# rpn1.L (Dolichyl-diphosphooligosaccharide--protein glycosyltransferase subunit 1) in Xenopus laevis [Q7ZXV2]

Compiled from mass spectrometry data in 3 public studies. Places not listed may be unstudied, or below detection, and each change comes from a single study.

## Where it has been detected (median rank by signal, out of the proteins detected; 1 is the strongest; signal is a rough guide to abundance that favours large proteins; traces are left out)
• animal cap blastomeres [rank 250 of 740 (1 study)]
• oocytes [rank 1400 of 5100 (1 study)]

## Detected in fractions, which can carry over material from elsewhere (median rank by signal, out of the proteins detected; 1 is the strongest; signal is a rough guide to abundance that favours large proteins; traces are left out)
• egg extract, sucrose gradient fraction [rank 34 of 2000 (1 study)]